APZ42_018185, Translocating chain-associated membrane protein, Daphnia magna

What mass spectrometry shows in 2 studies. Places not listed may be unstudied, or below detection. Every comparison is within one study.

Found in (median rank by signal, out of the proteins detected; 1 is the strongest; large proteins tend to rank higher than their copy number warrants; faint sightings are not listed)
* gut; #210 of 5000 (1 study)
* whole body; #200 of 4400 (1 study)
* whole organism; #650 of 2300 (1 study)